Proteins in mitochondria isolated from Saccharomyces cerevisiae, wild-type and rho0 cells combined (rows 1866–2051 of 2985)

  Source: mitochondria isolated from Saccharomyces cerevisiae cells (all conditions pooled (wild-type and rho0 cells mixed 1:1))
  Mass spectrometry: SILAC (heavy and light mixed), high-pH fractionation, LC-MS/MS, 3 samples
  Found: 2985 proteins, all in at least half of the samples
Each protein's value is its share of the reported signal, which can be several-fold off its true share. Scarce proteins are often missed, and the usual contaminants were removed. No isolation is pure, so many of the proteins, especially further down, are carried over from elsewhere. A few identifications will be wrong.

  RRP4 – Exosome complex component RRP4 — 25 ppm, annotated in: cytoplasm and nucleus
  PKC1 – Protein kinase C-like 1 — 25 ppm
  YHC1 – U1 small nuclear ribonucleoprotein C — 25 ppm, annotated in: nucleus
  PRE6 – Proteasome subunit alpha type-4 — 25 ppm, annotated in: cytoplasm and nucleus
  MTF2 – Mitochondrial translation factor 2 — 25 ppm, annotated in: mitochondrion
  SYH1 – SMY2 homolog 2 — 25 ppm, annotated in: cytoplasm
  DLD3 – D-2-hydroxyglutarate--pyruvate transhydrogenase DLD3 — 25 ppm, annotated in: cytoplasm
  GLN4 – Glutamine--tRNA ligase — 25 ppm
  KEI1 – Inositol phosphorylceramide synthase regulatory subunit KEI1 — 25 ppm, annotated in: Golgi
  CAF4 – CCR4-associated factor 4 — 25 ppm, annotated in: mitochondrion
  ASI3 – Probable ERAD-associated E3 ubiquitin-protein ligase ASI1 — 25 ppm, annotated in: nucleus
  GEP7 – Genetic interactor of prohibitin 7, mitochondrial — 25 ppm, annotated in: mitochondrion
  GPI10 – GPI mannosyltransferase 3 — 25 ppm, annotated in: endoplasmic reticulum
  TCM62 – Mitochondrial chaperone TCM62 — 25 ppm, annotated in: mitochondrion
  YCK3 – Casein kinase I homolog 3 — 25 ppm, annotated in: cell membrane and nucleus
  SNF4 – 5'-AMP-activated protein kinase subunit gamma — 25 ppm, annotated in: nucleus and cytoplasm
  MRS3 – Mitochondrial RNA-splicing protein MRS3 — 25 ppm, annotated in: mitochondrion
  MRPL22 – Large ribosomal subunit protein uL22m — 25 ppm, annotated in: mitochondrion
  MRPL20 – Large ribosomal subunit protein mL58 — 25 ppm, annotated in: mitochondrion
  TUB4 – Tubulin gamma chain — 25 ppm, annotated in: cytoplasm and cytoskeleton
  COA4 – Cytochrome oxidase assembly factor 4 — 25 ppm, annotated in: mitochondrion
  YTA7 – ATPase histone chaperone YTA7 — 25 ppm, annotated in: chromosome and centromere
  STO1 – Nuclear cap-binding protein complex subunit 1 — 25 ppm, annotated in: nucleus and cytoplasm
  SMD2 – Small nuclear ribonucleoprotein Sm D2 — 24 ppm, annotated in: nucleus and cytoplasm
  PRE8 – Proteasome subunit alpha type-2 — 24 ppm, seen in 2 of 3, annotated in: cytoplasm and nucleus
  EAF3 – Chromatin modification-related protein EAF3 — 24 ppm, annotated in: nucleus
  ZTA1 – Probable quinone oxidoreductase — 24 ppm
  EBS1 – Nonsense-mediated mRNA decay factor EBS1 — 24 ppm, annotated in: nucleus and chromosome
  YGR021W – Probable transcriptional regulatory protein HAH1 — 24 ppm, annotated in: mitochondrion
  CNE1 – Calnexin homolog — 24 ppm, annotated in: endoplasmic reticulum
  EGO2 – Protein EGO2 — 24 ppm
  KIN4 – Serine/threonine-protein kinase KIN4 — 24 ppm
  YFR018C – Uncharacterized protein YFR018C — 24 ppm
  YPK9 – Vacuolar cation-transporting ATPase YPK9 — 24 ppm, annotated in: vacuole
  CHS2 – Chitin synthase 2 — 24 ppm, annotated in: membrane
  NIF3 – NGG1-interacting factor 3 — 24 ppm, annotated in: mitochondrion
  SPT3 – SAGA complex subunit SPT3 — 24 ppm, annotated in: nucleus and cytoplasm
  PIB2 – Glutamine sensor PIB2 — 24 ppm, annotated in: vacuole
  FTR1 – Plasma membrane iron permease — 24 ppm, annotated in: membrane
  MRS4 – Mitochondrial RNA-splicing protein MRS4 — 24 ppm, annotated in: mitochondrion
  PEX31 – Peroxisomal membrane protein PEX31 — 24 ppm, annotated in: peroxisome
  LAM5 – Membrane-anchored lipid-binding protein LAM5 — 24 ppm, annotated in: endoplasmic reticulum
  VPS29 – Vacuolar protein sorting-associated protein 29 — 24 ppm
  YMR074C – Uncharacterized protein YMR074C — 24 ppm
  GPA2 – Guanine nucleotide-binding protein alpha-2 subunit — 24 ppm, annotated in: cell membrane
  BUD3 – Bud site selection protein 3 — 24 ppm
  DIM1 – Dimethyladenosine transferase — 23 ppm, annotated in: cytoplasm and nucleus
  CDC24 – Cell division control protein 24 — 23 ppm
  MTC3 – Maintenance of telomere capping protein 3, mitochondrial — 23 ppm, annotated in: mitochondrion
  APL4 – AP-1 complex subunit gamma-1 — 23 ppm, annotated in: cytoplasm and Golgi
  POL2 – DNA polymerase epsilon catalytic subunit A — 23 ppm, annotated in: nucleus
  YBL059W – Uncharacterized protein YBL059W — 23 ppm, annotated in: mitochondrion
  YUR1 – Probable mannosyltransferase YUR1 — 23 ppm, annotated in: Golgi
  ARD1 – N-terminal acetyltransferase A complex catalytic subunit ARD1 — 23 ppm, annotated in: cytoplasm
  SEA4 – SEH-associated protein 4 — 23 ppm, annotated in: cytoplasm and vacuole
  PAN5 – 2-dehydropantoate 2-reductase — 23 ppm
  EMA19 – Efficient mitochondria targeting-associated protein 19 — 23 ppm, annotated in: endoplasmic reticulum
  TNA1 – High-affinity nicotinic acid transporter — 23 ppm, annotated in: membrane
  MNL2 – Putative endoplasmic reticulum mannosidase MNL2 — 23 ppm, annotated in: endoplasmic reticulum
  SPT6 – Transcription elongation factor SPT6 — 23 ppm, annotated in: nucleus and chromosome
  YER134C – Putative magnesium-dependent phosphatase YER134C — 23 ppm, annotated in: cytoplasm and nucleus
  SEC20 – Protein transport protein SEC20 — 23 ppm, annotated in: endoplasmic reticulum
  TMA108 – Protein TMA108 — 23 ppm, annotated in: cytoplasm
  MRPS16 – Small ribosomal subunit protein bS16m — 23 ppm, annotated in: mitochondrion
  MHO1 – MEMO1 family protein MHO1 — 23 ppm, annotated in: cytoplasm and nucleus
  HDA1 – Histone deacetylase HDA1 — 23 ppm, annotated in: nucleus
  PEX8 – Peroxisomal biogenesis factor 8 — 23 ppm, annotated in: peroxisome
  IRE1 – Serine/threonine-protein kinase/endoribonuclease IRE1 — 23 ppm, annotated in: endoplasmic reticulum
  MCM2 – DNA replication licensing factor MCM2 — 23 ppm, annotated in: nucleus
  FMP30 – N-acyl-phosphatidylethanolamine-hydrolyzing phospholipase D, mitochondrial — 22 ppm, annotated in: mitochondrion
  TPO2 – Polyamine transporter 2 — 22 ppm, annotated in: cell membrane
  SHE2 – SWI5-dependent HO expression protein 2 — 22 ppm, annotated in: cytoplasm and nucleus
  TRP5 – Tryptophan synthase — 22 ppm
  VOA1 – V0 assembly protein 1 — 22 ppm, annotated in: vacuole and endoplasmic reticulum
  SEC6 – Exocyst complex component SEC6 — 22 ppm, annotated in: cytoplasm
  BUL2 – Ubiquitin ligase-binding protein BUL2 — 22 ppm, annotated in: cytoplasm
  ORC4 – Origin recognition complex subunit 4 — 22 ppm, annotated in: nucleus
  POR2 – Non-selective voltage-gated ion channel 2 — 22 ppm, annotated in: mitochondrion
  ATG21 – Autophagy-related protein 21 — 22 ppm, annotated in: cytoplasm and vacuole
  HAL5 – Serine/threonine-protein kinase HAL5 — 22 ppm
  SLH1 – RQC trigger complex helicase SLH1 — 22 ppm, annotated in: cytoplasm and cytosol
  AGP2 – General amino acid permease AGP2 — 22 ppm, annotated in: membrane
  YGR283C – Putative methyltransferase YGR283C — 22 ppm, annotated in: nucleus and nucleolus
  BCH1 – Protein BCH1 — 22 ppm, annotated in: Golgi
  PRE3 – Proteasome subunit beta type-1 — 22 ppm, annotated in: cytoplasm and nucleus
  DST1 – Transcription elongation factor S-II — 22 ppm, annotated in: nucleus
  LAS21 – GPI ethanolamine phosphate transferase 2 — 21 ppm, annotated in: endoplasmic reticulum
  NMA1 – Nicotinamide/nicotinic acid mononucleotide adenylyltransferase 1 — 21 ppm, annotated in: cytoplasm and nucleus
  NVJ1 – Nucleus-vacuole junction protein 1 — 21 ppm, annotated in: nucleus
  YIM1 – Protein YIM1 — 21 ppm, annotated in: lipid droplet and mitochondrion
  DIS3 – Exosome complex exonuclease DIS3 — 21 ppm, annotated in: cytoplasm and mitochondrion
  RPN11 – Ubiquitin carboxyl-terminal hydrolase RPN11 — 21 ppm
  PEX22 – Peroxisome assembly protein 22 — 21 ppm, annotated in: peroxisome
  MMP1 – S-methylmethionine permease 1 — 21 ppm, annotated in: membrane and endoplasmic reticulum
  BOI1 – BEM1-interacting protein 1 — 21 ppm, annotated in: bud and bud neck
  BAP3 – Valine amino-acid permease — 21 ppm, annotated in: membrane
  NBP1 – NAP1-binding protein — 21 ppm, seen in 2 of 3
  HSE1 – Class E vacuolar protein-sorting machinery protein HSE1 — 21 ppm, annotated in: endosome membrane
  SHE3 – SWI5-dependent HO expression protein 3 — 21 ppm, annotated in: endoplasmic reticulum
  CAN1 – Arginine permease CAN1 — 21 ppm, annotated in: cell membrane and endosome membrane
  MET14 – Adenylyl-sulfate kinase — 21 ppm, seen in 2 of 3
  MDN1 – Midasin — 21 ppm, annotated in: nucleus and nucleolus
  BUD2 – Inhibitory regulator protein BUD2/CLA2 — 21 ppm
  RPC82 – DNA-directed RNA polymerase III subunit RPC3 — 21 ppm, annotated in: cytoplasm and nucleus
  RGD2 – Rho-GTPase-activating protein RGD2 — 21 ppm
  RPN10 – 26S proteasome regulatory subunit RPN10 — 21 ppm
  NBA1 – Protein NBA1 — 21 ppm, annotated in: bud neck and cytoplasm
  MOT2 – General negative regulator of transcription subunit 4 — 21 ppm, annotated in: cytoplasm and nucleus
  TFA1 – Transcription initiation factor IIE subunit alpha — 21 ppm, annotated in: nucleus
  PGC1 – Phosphatidylglycerol phospholipase C — 21 ppm, annotated in: mitochondrion and lipid droplet
  OSH7 – Oxysterol-binding protein homolog 7 — 21 ppm, annotated in: cytoplasm and cell membrane
  MSH6 – DNA mismatch repair protein MSH6 — 21 ppm, annotated in: nucleus
  INP53 – Polyphosphatidylinositol phosphatase INP53 — 21 ppm, annotated in: cytoplasm
  QCR8 – Cytochrome b-c1 complex subunit 8, mitochondrial — 21 ppm, annotated in: mitochondrion
  HEL2 – E3 ubiquitin-protein ligase HEL2 — 21 ppm, annotated in: cytoplasm
  WHI2 – Growth regulation protein — 20 ppm
  SPC19 – DASH complex subunit SPC19 — 20 ppm, annotated in: nucleus and cytoplasm
  RPN5 – 26S proteasome regulatory subunit RPN5 — 20 ppm
  PRE10 – Probable proteasome subunit alpha type-7 — 20 ppm, annotated in: cytoplasm and nucleus
  MTR2 – mRNA transport regulator MTR2 — 20 ppm, annotated in: nucleus
  ENT5 – Epsin-5 — 20 ppm, annotated in: cytoplasm and endosome membrane
  MTG2 – GTPase MTG2, mitochondrial — 20 ppm, annotated in: mitochondrion
  ACB1 – Acyl-CoA-binding protein — 20 ppm
  MES1 – Methionine--tRNA ligase, cytoplasmic — 20 ppm, annotated in: cytoplasm
  YNR065C – Uncharacterized membrane glycoprotein YNR065C — 20 ppm, annotated in: membrane
  AXL2 – Axial budding pattern protein 2 — 20 ppm, annotated in: cell membrane
  NGL1 – RNA exonuclease NGL1 — 20 ppm, annotated in: mitochondrion
  ASN2 – Asparagine synthetase [glutamine-hydrolyzing] 2 — 20 ppm
  IML1 – Vacuolar membrane-associated protein IML1 — 20 ppm, annotated in: vacuole
  CBC2 – Nuclear cap-binding protein subunit 2 — 20 ppm, annotated in: nucleus and cytoplasm
  ENT2 – Epsin-2 — 20 ppm, annotated in: cytoplasm and membrane
  FAR7 – Factor arrest protein 7 — 20 ppm
  EPT1 – Choline/ethanolaminephosphotransferase 1 — 20 ppm, annotated in: Golgi
  YFR045W – Uncharacterized mitochondrial carrier YFR045W — 20 ppm, annotated in: mitochondrion
  DID4 – DOA4-independent degradation protein 4 — 20 ppm, annotated in: cytoplasm and endosome membrane
  IES2 – Ino eighty subunit 2 — 20 ppm, annotated in: nucleus
  SEG2 – Eisosome protein SEG2 — 20 ppm, annotated in: cell membrane
  APM3 – AP-3 complex subunit mu — 20 ppm, annotated in: Golgi and cytoplasmic vesicle membrane
  MDM32 – Mitochondrial distribution and morphology protein 32 — 20 ppm, annotated in: mitochondrion
  ARL1 – ADP-ribosylation factor-like protein 1 — 20 ppm, annotated in: Golgi
  DFG5 – Mannan endo-1,6-alpha-mannosidase DFG5 — 20 ppm, annotated in: cell membrane
  AMD1 – AMP deaminase — 20 ppm
  SLM4 – Protein SLM4 — 20 ppm, annotated in: vacuole
  RMD8 – Sporulation protein RMD8 — 20 ppm, annotated in: membrane
  YLR407W – Uncharacterized protein YLR407W — 20 ppm, annotated in: cytoplasm and cell cortex
  VPS64 – Vacuolar protein sorting-associated protein 64 — 20 ppm, annotated in: endoplasmic reticulum
  MOT3 – Transcriptional activator/repressor MOT3 — 19 ppm, annotated in: nucleus
  PEX13 – Peroxisomal membrane protein PEX13 — 19 ppm, annotated in: peroxisome
  BDH1 – (R,R)-butanediol dehydrogenase — 19 ppm, annotated in: cytoplasm
  NTF2 – Nuclear transport factor 2 — 19 ppm, annotated in: cytoplasm
  RPS26A – Small ribosomal subunit protein eS26A — 19 ppm, annotated in: cytoplasm
  TFB4 – General transcription and DNA repair factor IIH subunit TFB4 — 19 ppm, annotated in: nucleus
  HTL1 – High temperature lethal protein 1 — 19 ppm, annotated in: nucleus
  SDA1 – Protein SDA1 — 19 ppm, annotated in: nucleus and nucleolus
  PER1 – Protein PER1 — 19 ppm, annotated in: endoplasmic reticulum
  PRE7 – Proteasome subunit beta type-6 — 19 ppm, annotated in: cytoplasm and nucleus
  LSB1 – LAS seventeen-binding protein 1 — 19 ppm, annotated in: cytoplasm and nucleus
  CBK1 – Serine/threonine-protein kinase CBK1 — 19 ppm
  KCC4 – Probable serine/threonine-protein kinase KCC4 — 19 ppm, annotated in: bud neck
  NOP16 – Nucleolar protein 16 — 19 ppm, annotated in: nucleus and nucleolus
  SMB1 – Small nuclear ribonucleoprotein-associated protein B — 19 ppm, annotated in: nucleus and cytoplasm
  MSE1 – Glutamate--tRNA ligase, mitochondrial — 19 ppm, annotated in: mitochondrion
  GIR2 – Protein GIR2 — 19 ppm
  TYS1 – Tyrosine--tRNA ligase, cytoplasmic — 19 ppm, annotated in: cytoplasm and nucleus
  EOS1 – N-glycosylation protein EOS1 — 19 ppm, annotated in: endoplasmic reticulum
  ATG42 – Vacuolar serine-type carboxypeptidase ATG42 — 19 ppm, annotated in: vacuole
  YMR099C – Glucose-6-phosphate 1-epimerase — 19 ppm, seen in 2 of 3
  SGN1 – RNA-binding protein SGN1 — 19 ppm, annotated in: cytoplasm
  RPC37 – DNA-directed RNA polymerase III subunit RPC5 — 19 ppm, annotated in: nucleus
  LSM3 – LSM complex subunit LSM3 — 19 ppm, seen in 2 of 3, annotated in: nucleus and nucleolus
  DPB4 – DNA polymerase epsilon subunit D — 19 ppm, annotated in: nucleus
  ATP25 – ATPase synthesis protein 25, mitochondrial — 19 ppm, annotated in: mitochondrion
  MRPL50 – Large ribosomal subunit protein bL9m — 19 ppm, annotated in: mitochondrion
  UBR1 – E3 ubiquitin-protein ligase UBR1 — 19 ppm
  IVY1 – Protein IVY1 — 19 ppm, annotated in: vacuole
  EAF1 – Chromatin modification-related protein EAF1 — 19 ppm, annotated in: nucleus
  TUB3 – Tubulin alpha-3 chain — 19 ppm, annotated in: cytoplasm and cytoskeleton
  CDC73 – Cell division control protein 73 — 19 ppm, annotated in: nucleus and nucleoplasm
  SRV2 – Adenylyl cyclase-associated protein — 19 ppm, annotated in: cytoplasm and cytoskeleton
  HIS1 – ATP phosphoribosyltransferase — 19 ppm, annotated in: cytoplasm
  ATP19 – ATP synthase subunit K, mitochondrial — 19 ppm, annotated in: mitochondrion
  RAT1 – 5'-3' exoribonuclease 2 — 19 ppm, annotated in: nucleus
  CAF40 – Protein CAF40 — 19 ppm, annotated in: cytoplasm and nucleus
  ZPR1 – Zinc finger chaperone ZPR1 — 19 ppm, annotated in: cytoplasm and nucleus
  FMT1 – Methionyl-tRNA formyltransferase, mitochondrial — 19 ppm, annotated in: mitochondrion and cytoplasm
  YIL077C – PUP1 protein homolog — 19 ppm, annotated in: mitochondrion